== Proteome of wild-type Arabidopsis thaliana rosette leaves under well-watered conditions (1 to 259 of 2590) ==

Rosette leaves were harvested from six-week-old wild-type Arabidopsis thaliana grown with ample water. Whole leaf protein was extracted with SDS and phenol and measured by label-free LC-MS/MS. Wild-type Arabidopsis does not emit isoprene, so these plants serve as the non-emitting reference for lines engineered to make it.

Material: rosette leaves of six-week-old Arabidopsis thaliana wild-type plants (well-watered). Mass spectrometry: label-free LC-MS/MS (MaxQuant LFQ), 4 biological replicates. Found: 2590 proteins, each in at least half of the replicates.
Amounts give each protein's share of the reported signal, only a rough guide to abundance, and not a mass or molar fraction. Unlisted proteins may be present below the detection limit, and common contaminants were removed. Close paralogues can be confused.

1. rbcL (Ribulose bisphosphate carboxylase large chain) — 100000 ppm
2. RBCS-2B/RBCS-3B (Ribulose bisphosphate carboxylase small subunit 2B, chloroplastic) — 29000 ppm
3. atpB (ATP synthase subunit beta, chloroplastic) — 25000 ppm
4. AT2G34420.1 — 22000 ppm
5. psbC (Photosystem II CP43 reaction center protein) — 20000 ppm
6. PSBO1 (Oxygen-evolving enhancer protein 1-1, chloroplastic) — 17000 ppm
7. RCA (Ribulose bisphosphate carboxylase/oxygenase activase, chloroplastic) — 16000 ppm
8. RBCS-1A (Ribulose bisphosphate carboxylase small subunit 1A, chloroplastic) — 12000 ppm
9. psbB (Photosystem II CP47 reaction center protein) — 12000 ppm
10. LHCB5 (Chlorophyll a-b binding protein CP26, chloroplastic) — 12000 ppm
11. psaD1/PSAD2 (Photosystem I reaction center subunit II-1, chloroplastic) — 12000 ppm
12. psbD (Photosystem II D2 protein) — 11000 ppm
13. PGK1 (Phosphoglycerate kinase 1, chloroplastic) — 11000 ppm
14. GAPB (Glyceraldehyde-3-phosphate dehydrogenase GAPB, chloroplastic) — 11000 ppm
15. LHCB4.2 (Chlorophyll a-b binding protein CP29.2, chloroplastic) — 10000 ppm
16. FBA2 (Fructose-bisphosphate aldolase 2, chloroplastic) — 9800 ppm
17. GAPA1 (Glyceraldehyde-3-phosphate dehydrogenase GAPA1, chloroplastic) — 9000 ppm
18. psaA (Photosystem I P700 chlorophyll a apoprotein A1) — 8300 ppm
19. LOX2 (Lipoxygenase 2, chloroplastic) — 8000 ppm
20. ESM1 (GDSL esterase/lipase ESM1) — 8000 ppm
21. TKL-1 (Transketolase-1, chloroplastic) — 7900 ppm
22. AT1G15820.1 — 7600 ppm
23. PSAF (Photosystem I reaction center subunit III, chloroplastic) — 7500 ppm
24. psaB (Photosystem I P700 chlorophyll a apoprotein A2) — 7400 ppm
25. psbA (Photosystem II protein D1) — 7000 ppm
26. LHCB4.1 (Chlorophyll a-b binding protein CP29.1, chloroplastic) — 6900 ppm
27. LHCA3 (Photosystem I chlorophyll a/b-binding protein 3-1, chloroplastic) — 6200 ppm
28. TGG1 (Myrosinase 1) — 6000 ppm
29. GLO1 (Glycolate oxidase 1) — 5700 ppm
30. PSBQ1 (Oxygen-evolving enhancer protein 3-1, chloroplastic) — 5600 ppm
31. PSAL (Photosystem I reaction center subunit XI, chloroplastic) — 5600 ppm
32. LHCB2.2/LHCB2.1/LHCB2.4 (Chlorophyll a-b binding protein 2.2, chloroplastic) — 5500 ppm
33. BCA2 (Beta carbonic anhydrase 2, chloroplastic) — 5400 ppm
34. petA (Cytochrome f) — 5300 ppm
35. ATPC1 (ATP synthase gamma chain 1, chloroplastic) — 5200 ppm
36. At1g07930 (GTP binding Elongation factor Tu family protein) — 5200 ppm
37. PSAE2 (Photosystem I reaction center subunit IV B, chloroplastic) — 5000 ppm
38. GGAT1 (Glutamate--glyoxylate aminotransferase 1) — 4800 ppm
39. CAT3 (Catalase-3) — 4600 ppm
40. At3g55800 (Sedoheptulose-1,7-bisphosphatase, chloroplastic) — 4500 ppm
41. MS1 (5-methyltetrahydropteroyltriglutamate--homocysteine methyltransferase 1) — 4400 ppm
42. GLN2 (Glutamine synthetase, chloroplastic/mitochondrial) — 4300 ppm
43. BCA1 (Beta carbonic anhydrase 1, chloroplastic) — 4300 ppm
44. At1g32060 (Phosphoribulokinase, chloroplastic) — 4300 ppm
45. ATPA (ATP synthase subunit alpha, mitochondrial) — 4200 ppm
46. GLU1 (Ferredoxin-dependent glutamate synthase 1, chloroplastic/mitochondrial) — 4100 ppm
47. FBA1 (Fructose-bisphosphate aldolase 1, chloroplastic) — 3600 ppm
48. TUFA (Elongation factor Tu, chloroplastic) — 3600 ppm
49. At5g08690/At5g08670/At5g08680 (ATP synthase subunit beta-2, mitochondrial) — 3600 ppm
50. SAHH1 (Adenosylhomocysteinase 1) — 3400 ppm
51. LOS1 (Elongation factor 2) — 3200 ppm
52. GAPC1 (Glyceraldehyde-3-phosphate dehydrogenase GAPC1, cytosolic) — 3200 ppm
53. GLDP1 (Glycine dehydrogenase (decarboxylating) 1, mitochondrial) — 3100 ppm
54. PSBS (Photosystem II 22 kDa protein, chloroplastic) — 3000 ppm
55. CLPC1 (Chaperone protein ClpC1, chloroplastic) — 3000 ppm
56. PSBQ2 (Oxygen-evolving enhancer protein 3-2, chloroplastic) — 3000 ppm
57. PSBP1 (Oxygen-evolving enhancer protein 2-1, chloroplastic) — 2900 ppm
58. VHA-A (V-type proton ATPase catalytic subunit A) — 2900 ppm
59. HSP70-1 (Heat shock 70 kDa protein 1) — 2700 ppm
60. SHM1 (Serine hydroxymethyltransferase 1, mitochondrial) — 2600 ppm
61. AAC1 (ADP,ATP carrier protein 1, mitochondrial) — 2600 ppm
62. PTAC16 (Protein PLASTID TRANSCRIPTIONALLY ACTIVE 16, chloroplastic) — 2600 ppm
63. HPR (Glycerate dehydrogenase HPR, peroxisomal) — 2600 ppm
64. PSAE1 (Photosystem I reaction center subunit IV A, chloroplastic) — 2600 ppm
65. CSP41B (Chloroplast stem-loop binding protein of 41 kDa b, chloroplastic) — 2500 ppm
66. GAPA2 (Glyceraldehyde-3-phosphate dehydrogenase GAPA2, chloroplastic) — 2300 ppm
67. CORI3 (Cystine lyase CORI3) — 2200 ppm
68. CFBP1 (Fructose-1,6-bisphosphatase 1, chloroplastic) — 2200 ppm
69. AGT1 (Serine--glyoxylate aminotransferase) — 2200 ppm
70. LHCB3 (Chlorophyll a-b binding protein 3, chloroplastic) — 2200 ppm
71. LFNR2 (Ferredoxin--NADP reductase, leaf isozyme 2, chloroplastic) — 2100 ppm
72. FTSH1 (ATP-dependent zinc metalloprotease FTSH 1, chloroplastic) — 2100 ppm
73. FTSH2 (ATP-dependent zinc metalloprotease FTSH 2, chloroplastic) — 2100 ppm
74. TGG2 (Myrosinase 2) — 2000 ppm
75. GSTF9 (Glutathione S-transferase F9) — 2000 ppm
76. ACT7 (Actin-7) — 2000 ppm
77. FBA8 (Fructose-bisphosphate aldolase 8, cytosolic) — 2000 ppm
78. CYP20-3 (Peptidyl-prolyl cis-trans isomerase CYP20-3, chloroplastic) — 2000 ppm
79. At4g32260 (ATPase b'-subunit) — 1900 ppm
80. PSAN (Photosystem I reaction center subunit N, chloroplastic) — 1900 ppm
81. CAS (Calcium sensing receptor, chloroplastic) — 1900 ppm
82. CPN60A1 (Chaperonin 60 subunit alpha 1, chloroplastic) — 1900 ppm
83. CYP74A (Allene oxide synthase, chloroplastic) — 1800 ppm
84. CTIMC (Triosephosphate isomerase, cytosolic) — 1800 ppm
85. psaC (Photosystem I iron-sulfur center) — 1800 ppm
86. atpF (ATP synthase subunit b, chloroplastic) — 1800 ppm
87. petC (Cytochrome b6-f complex iron-sulfur subunit, chloroplastic) — 1800 ppm
88. GDCST (Aminomethyltransferase, mitochondrial) — 1800 ppm
89. LFNR1 (Ferredoxin--NADP reductase, leaf isozyme 1, chloroplastic) — 1800 ppm
90. GRF1 (14-3-3-like protein GF14 chi) — 1700 ppm
91. BAS1 (2-Cys peroxiredoxin BAS1, chloroplastic) — 1700 ppm
92. MDH1 (Malate dehydrogenase 1, cytoplasmic) — 1700 ppm
93. DRT112 (Plastocyanin major isoform, chloroplastic) — 1600 ppm
94. HSP70-6 (Heat shock 70 kDa protein 6, chloroplastic) — 1600 ppm
95. petB (Cytochrome b6) — 1600 ppm
96. ENO2 (Bifunctional enolase 2/transcriptional activator) — 1500 ppm
97. CPK11/CPK4 (Calcium-dependent protein kinase 11) — 1500 ppm, seen in 3 of 4
98. psbE (Cytochrome b559 subunit alpha) — 1500 ppm
99. AHA1 (ATPase 1, plasma membrane-type) — 1500 ppm
100. CPN60B1 (Chaperonin 60 subunit beta 1, chloroplastic) — 1500 ppm
101. AT2G34430.1 — 1500 ppm
102. PRXQ (Peroxiredoxin Q, chloroplastic) — 1500 ppm
103. BIP2 (Heat shock 70 kDa protein BIP2) — 1500 ppm
104. VHA-B1/VHA-B3 (V-type proton ATPase subunit B1) — 1400 ppm
105. CSP41A (Chloroplast stem-loop binding protein of 41 kDa a, chloroplastic) — 1400 ppm
106. GLP1 (Germin-like protein subfamily 3 member 1) — 1400 ppm
107. RBCS-1B (Ribulose bisphosphate carboxylase small subunit 1B, chloroplastic) — 1400 ppm
108. GSTF2/GSTF3 (Glutathione S-transferase F2) — 1400 ppm
109. PMDH2 (Malate dehydrogenase 2, peroxisomal) — 1400 ppm
110. At1g54780 (UPF0603 protein At1g54780, chloroplastic) — 1400 ppm
111. GLO2 (Glycolate oxidase 2) — 1400 ppm
112. APS1 (Glucose-1-phosphate adenylyltransferase small subunit, chloroplastic) — 1400 ppm
113. At1g53240 (Malate dehydrogenase 1, mitochondrial) — 1400 ppm
114. PRXIIE (Peroxiredoxin-2E, chloroplastic) — 1300 ppm
115. PCAP1 (Plasma membrane-associated cation-binding protein 1) — 1300 ppm
116. ANN1 (Annexin D1) — 1300 ppm
117. HSP90-2 (Heat shock protein 90-2) — 1300 ppm
118. At1g50010 (Putative tubulin alpha-2/alpha-4 chain) — 1300 ppm
119. AT5G36790.3 — 1300 ppm
120. LHCB1.3 (Chlorophyll a-b binding protein 1, chloroplastic) — 1200 ppm
121. PLDALPHA1 (Phospholipase D alpha 1) — 1200 ppm
122. ARP1 (Large ribosomal subunit protein uL3z) — 1200 ppm
123. CAT2 (Catalase-2) — 1200 ppm
124. ATPD (ATP synthase subunit delta, chloroplastic) — 1200 ppm
125. HCF136 (Photosystem II stability/assembly factor HCF136, chloroplastic) — 1200 ppm
126. VHA-E1 (V-type proton ATPase subunit E1) — 1200 ppm
127. PHS2 (Alpha-glucan phosphorylase 2, cytosolic) — 1200 ppm
128. METK4 (S-adenosylmethionine synthase 4) — 1100 ppm
129. EIF4A1/TIF4A-3 (Eukaryotic initiation factor 4A-1) — 1100 ppm
130. GSTU19 (Glutathione S-transferase U19) — 1100 ppm
131. UGP2 (UTP--glucose-1-phosphate uridylyltransferase 2) — 1100 ppm
132. CHC1 (Clathrin heavy chain 1) — 1100 ppm
133. At2g37660 (Uncharacterized protein At2g37660, chloroplastic) — 1100 ppm
134. STR4 (Rhodanese-like domain-containing protein 4, chloroplastic) — 1100 ppm
135. RPI3 (Probable ribose-5-phosphate isomerase 3, chloroplastic) — 1100 ppm
136. RPS4B/RPS4A (Small ribosomal subunit protein eS4y) — 1100 ppm
137. GAD2 (Glutamate decarboxylase 2) — 1100 ppm
138. PSBR (Photosystem II 10 kDa polypeptide, chloroplastic) — 1100 ppm
139. CPN20 (20 kDa chaperonin, chloroplastic) — 1100 ppm
140. MDAR1 (Monodehydroascorbate reductase 1, peroxisomal) — 1100 ppm
141. ADK1 (Adenosine kinase 1) — 1000 ppm
142. CHLP (Geranylgeranyl diphosphate reductase, chloroplastic) — 1000 ppm
143. ADG2 (Glucose-1-phosphate adenylyltransferase large subunit 1, chloroplastic) — 1000 ppm
144. GWD1 (Alpha-glucan water dikinase 1, chloroplastic) — 1000 ppm
145. LHCA4 (Chlorophyll a-b binding protein 4, chloroplastic) — 1000 ppm
146. AT3G61540.1 — 1000 ppm
147. PREP1 (Presequence protease 1, chloroplastic/mitochondrial) — 1000 ppm
148. At1g57720 (Probable elongation factor 1-gamma 2) — 1000 ppm
149. DHAR1 (Glutathione S-transferase DHAR1, mitochondrial) — 1000 ppm
150. PPC2 (Phosphoenolpyruvate carboxylase 2) — 1000 ppm
151. PETs (Polyprotein of EF-Ts, chloroplastic) — 990 ppm
152. RPL18B (Large ribosomal subunit protein eL18y) — 980 ppm
153. PATL1 (Patellin-1) — 970 ppm
154. RPS1 (Small ribosomal subunit protein bS1c) — 970 ppm
155. RPS9B (Small ribosomal subunit protein uS4z) — 970 ppm
156. CICDH (Cytosolic isocitrate dehydrogenase [NADP]) — 970 ppm
157. At3g20820 (Leucine-rich repeat-containing N-terminal plant-type domain-containing protein) — 960 ppm
158. TPT (Triose phosphate/phosphate translocator TPT, chloroplastic) — 950 ppm
159. APX1 (L-ascorbate peroxidase 1, cytosolic) — 950 ppm
160. GSTF10 (Glutathione S-transferase F10) — 950 ppm
161. TL29 (Thylakoid lumenal 29 kDa protein, chloroplastic) — 940 ppm
162. TIM (Triosephosphate isomerase, chloroplastic) — 940 ppm
163. LTP1 (Non-specific lipid-transfer protein 1) — 940 ppm
164. CSD2 (Superoxide dismutase [Cu-Zn] 2, chloroplastic) — 940 ppm
165. NDK1 (Nucleoside diphosphate kinase 1) — 930 ppm
166. CPEFG (Elongation factor G, chloroplastic) — 930 ppm
167. PSBO2 (Oxygen-evolving enhancer protein 1-2, chloroplastic) — 920 ppm
168. ACT2 (Actin-2) — 920 ppm
169. RPL4A (Large ribosomal subunit protein uL4z) — 910 ppm
170. FKBP65 (Peptidyl-prolyl cis-trans isomerase FKBP65) — 900 ppm
171. PPA6 (Soluble inorganic pyrophosphatase 6, chloroplastic) — 890 ppm
172. FDH1 (Formate dehydrogenase, chloroplastic/mitochondrial) — 890 ppm
173. PAP6 (Plastid-lipid-associated protein 6, chloroplastic) — 890 ppm
174. ABCG36 (ABC transporter G family member 36) — 890 ppm
175. BGLU18 (Beta-D-glucopyranosyl abscisate beta-glucosidase) — 890 ppm
176. DGR2 (Protein DUF642 L-GALACTONO-1,4-LACTONE-RESPONSIVE GENE 2) — 880 ppm
177. CSD1 (Superoxide dismutase [Cu-Zn] 1) — 880 ppm
178. ARF1 (ADP-ribosylation factor 1) — 870 ppm
179. At1g29670 (GDSL esterase/lipase At1g29670) — 860 ppm
180. OSCA3.1 (Hyperosmolality-gated Ca2+ permeable channel 3.1) — 860 ppm
181. RPL12B/RPL12A/RPL12C (Large ribosomal subunit protein uL11y) — 850 ppm
182. RPSaA (Small ribosomal subunit protein uS2z) — 850 ppm
183. NADP-ME2 (NADP-dependent malic enzyme 2) — 840 ppm
184. THF1 (Protein THYLAKOID FORMATION 1, chloroplastic) — 840 ppm
185. RPL13B (Large ribosomal subunit protein eL13z) — 840 ppm
186. ADH2 (Alcohol dehydrogenase class-3) — 830 ppm
187. PIP2-1 (Aquaporin PIP2-1) — 820 ppm
188. PME3 (Pectinesterase/pectinesterase inhibitor 3) — 820 ppm
189. At2g10940 (At2g10940/F15K19.1) — 820 ppm
190. atpE (ATP synthase epsilon chain, chloroplastic) — 820 ppm
191. GRF10 (14-3-3-like protein GF14 epsilon) — 820 ppm
192. RACK1A (Small ribosomal subunit protein RACK1z) — 820 ppm
193. RPL3A (Large ribosomal subunit protein uL3c) — 810 ppm
194. APXT (L-ascorbate peroxidase T, chloroplastic) — 810 ppm
195. GSA2 (Glutamate-1-semialdehyde 2,1-aminomutase 2, chloroplastic) — 810 ppm
196. CYP38 (Peptidyl-prolyl cis-trans isomerase CYP38, chloroplastic) — 800 ppm
197. LAP1 (Leucine aminopeptidase 1) — 790 ppm
198. CPN60 (Chaperonin CPN60, mitochondrial) — 790 ppm
199. GRF6 (14-3-3-like protein G-BOX factor 14 lambda) — 790 ppm
200. At3g47520 (Malate dehydrogenase, chloroplastic) — 790 ppm
201. RBG7 (Glycine-rich RNA-binding protein 7) — 780 ppm
202. OASA1 (Cysteine synthase 1) — 780 ppm
203. At1g70730 (Probable phosphoglucomutase, cytoplasmic 2) — 780 ppm
204. MTHFR1 (Methylenetetrahydrofolate reductase (NADH) 1) — 780 ppm
205. ASP5 (Aspartate aminotransferase, chloroplastic) — 770 ppm
206. LPD1 (Dihydrolipoyl dehydrogenase 1, mitochondrial) — 750 ppm
207. ACO3 (Aconitate hydratase 3, mitochondrial) — 750 ppm
208. MPT3 (Mitochondrial phosphate carrier protein 3, mitochondrial) — 750 ppm
209. RPL1 (Large ribosomal subunit protein uL1c) — 740 ppm
210. AVP1 (Pyrophosphate-energized vacuolar membrane proton pump 1) — 740 ppm
211. RPL8A (Large ribosomal subunit protein uL2z) — 740 ppm
212. LHCA2 (Photosystem I chlorophyll a/b-binding protein 2, chloroplastic) — 730 ppm
213. DTC (Mitochondrial dicarboxylate/tricarboxylate transporter DTC) — 730 ppm
214. GLYK (D-glycerate 3-kinase, chloroplastic) — 720 ppm
215. MPPbeta (Probable mitochondrial-processing peptidase subunit beta, mitochondrial) — 720 ppm
216. RPS2C (Small ribosomal subunit protein uS5x) — 710 ppm
217. PGK3 (Phosphoglycerate kinase 3, cytosolic) — 710 ppm
218. OASB (Cysteine synthase, chloroplastic/chromoplastic) — 710 ppm
219. RPL15 (Large ribosomal subunit protein uL15c) — 710 ppm
220. PGRL1A (PGR5-like protein 1A, chloroplastic) — 710 ppm
221. RD21A (Cysteine proteinase RD21A) — 700 ppm
222. At1g07660 (Histone H4) — 700 ppm
223. HEMC (Porphobilinogen deaminase, chloroplastic) — 700 ppm
224. At4g23670 (Bet v I/Major latex protein domain-containing protein) — 700 ppm
225. PDIL1-1 (Protein disulfide isomerase-like 1-1) — 690 ppm
226. rps7-A (Small ribosomal subunit protein uS7cz/uS7cy) — 690 ppm
227. GSTU20 (Glutathione S-transferase U20) — 680 ppm
228. NIT1 (Nitrilase 1) — 680 ppm
229. HCF244 (Protein HIGH CHLOROPHYLL FLUORESCENCE PHENOTYPE 244, chloroplastic) — 680 ppm
230. VTE3 (2-methyl-6-phytyl-1,4-hydroquinone methyltransferase, chloroplastic) — 670 ppm
231. At1g75040 (Pathogenesis-related protein 5) — 670 ppm
232. PGMP (Phosphoglucomutase, chloroplastic) — 670 ppm
233. RPL12C/RPL12A (Large ribosomal subunit protein bL12cx) — 670 ppm
234. FBA6 (Fructose-bisphosphate aldolase 6, cytosolic) — 670 ppm
235. RPL9B (Large ribosomal subunit protein uL6z/uL6y) — 660 ppm
236. BGLU44 (Beta-glucosidase 44) — 660 ppm
237. At1g71500 (Uncharacterized protein At1g71500) — 660 ppm
238. CURT1A (Protein CURVATURE THYLAKOID 1A, chloroplastic) — 650 ppm
239. FTSH5 (ATP-dependent zinc metalloprotease FTSH 5, chloroplastic) — 640 ppm
240. RPL7B (Large ribosomal subunit protein uL30y) — 640 ppm
241. MDAR5 (Monodehydroascorbate reductase, chloroplastic/mitochondrial) — 640 ppm
242. RPS3B (Small ribosomal subunit protein uS3y) — 640 ppm
243. SIR (Assimilatory sulfite reductase (ferredoxin), chloroplastic) — 630 ppm
244. At1g13930 (Nodulin-related protein 2) — 630 ppm
245. PORC (Protochlorophyllide reductase C, chloroplastic) — 620 ppm
246. TCTP1 (Translationally-controlled tumor protein 1) — 620 ppm
247. ALDH11A3 (NADP-dependent glyceraldehyde-3-phosphate dehydrogenase) — 620 ppm
248. PSAH1/PSAH2 (Photosystem I reaction center subunit VI-1, chloroplastic) — 610 ppm
249. RPS27AB/RPS27AC (Ubiquitin-ribosomal protein eS31y fusion protein) — 610 ppm
250. CP29B (RNA-binding protein CP29B, chloroplastic) — 610 ppm
251. RPL11 (Large ribosomal subunit protein uL11c) — 600 ppm
252. GSTF8 (Glutathione S-transferase F8, chloroplastic) — 600 ppm
253. RPS8A (Small ribosomal subunit protein eS8z) — 590 ppm
254. At1g33590 (Leucine-rich repeat (LRR) family protein) — 590 ppm
255. RGP2 (UDP-arabinopyranose mutase 2) — 580 ppm
256. PORB (Protochlorophyllide reductase B, chloroplastic) — 580 ppm
257. At1g30230 (Elongation factor 1-delta 1) — 580 ppm
258. GLN1-2 (Glutamine synthetase cytosolic isozyme 1-2) — 580 ppm
259. CHLM (Magnesium protoporphyrin IX methyltransferase, chloroplastic) — 580 ppm

Rubisco large and small subunits lead the list, followed by photosystem II and I core subunits, light-harvesting proteins and Calvin cycle enzymes, as expected for a photosynthetic leaf. Photorespiratory enzymes such as glycolate oxidase, glutamate–glyoxylate aminotransferase and catalase-3 also rank high. Myrosinase TGG1 and the GDSL esterase ESM1, components of the glucosinolate defence system typical of Brassicaceae, are among the abundant non-photosynthetic proteins.